PS 18:1_22:1

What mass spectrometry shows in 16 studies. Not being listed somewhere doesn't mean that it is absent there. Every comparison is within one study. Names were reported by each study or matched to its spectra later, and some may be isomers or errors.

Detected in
  MIA PaCa-2 cells (Homo sapiens): 3 studies
  brain (Mus musculus): 2 studies
  basal ganglia (Mus musculus): 2 studies
  cerebellum (Mus musculus): 2 studies
  cerebral cortex (Mus musculus): 2 studies
  hippocampus (Mus musculus): 2 studies
  hypothalamus (Mus musculus): 2 studies
  medulla (Mus musculus): 2 studies
  midbrain (Mus musculus): 2 studies
  olfactory bulb (Mus musculus): 2 studies
  pons (Mus musculus): 2 studies
  thalamus (Mus musculus): 2 studies
  Abram cells (Canis lupus familiaris): 1 study
  Angus cells (Canis lupus familiaris): 1 study
  Bliley cells (Canis lupus familiaris): 1 study
  C2 cells (Canis lupus familiaris): 1 study
  CML10C2 cells (Canis lupus familiaris): 1 study
  CML6M cells (Canis lupus familiaris): 1 study
  CMT12 cells (Canis lupus familiaris): 1 study
  CMT27 cells (Canis lupus familiaris): 1 study
  CTAC cells (Canis lupus familiaris): 1 study
  Cindy-HSA cells (Canis lupus familiaris): 1 study
  D17 cells (Canis lupus familiaris): 1 study
  DH82 cells (Canis lupus familiaris): 1 study
  Den-HSA cells (Canis lupus familiaris): 1 study
  Gracie cells (Canis lupus familiaris): 1 study
  HMPOS cells (Canis lupus familiaris): 1 study
  Jones cells (Canis lupus familiaris): 1 study
  McKinley cells (Canis lupus familiaris): 1 study
  Moresco cells (Canis lupus familiaris): 1 study
  OS24 cells (Canis lupus familiaris): 1 study
  OSA8 cells (Canis lupus familiaris): 1 study
  PARKS cells (Canis lupus familiaris): 1 study
  SB cells (Canis lupus familiaris): 1 study
  STSA-1 cells (Canis lupus familiaris): 1 study
  Tyler1 cells (Canis lupus familiaris): 1 study
  Tyler2 cells (Canis lupus familiaris): 1 study
  Yamane cells (Canis lupus familiaris): 1 study
  HEK293 cells (Homo sapiens): 1 study
  tongue (Homo sapiens): 1 study
  A549 cells (Homo sapiens): 1 study
  A549 cells (Homo sapiens with Rickettsia parkeri): 1 study
  HCT116 spheroids (Homo sapiens): 1 study
  HT-29 spheroids (Homo sapiens): 1 study
  aortic valve (Homo sapiens): 1 study
  PANC-1 cells (Homo sapiens): 1 study
  RCC4 cells (Homo sapiens): 1 study
  brain (Mesocricetus auratus): 1 study
  lung airways (Mus musculus): 1 study
  liver (Mus musculus): 1 study

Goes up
  16 weeks vs 3 weeks old, in cerebellum of male and female C57BL/6NCrl mice: 2-fold (n=16)

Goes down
  calcific vs mildly diseased section, in tricuspid aortic valve tissue from female patients with fibro-calcific aortic valve disease: 2.3-fold (n=6)
  calcific vs mildly diseased section, in tricuspid aortic valve tissue from male patients with fibro-calcific aortic valve disease: 2.6-fold (n=8)
  calcific vs mildly diseased section, in bicuspid aortic valve tissue from female patients with fibro-calcific aortic valve disease: 3.6-fold (n=4)
  calcific vs mildly diseased section, in bicuspid aortic valve tissue from male patients with fibro-calcific aortic valve disease: 2.6-fold (n=4)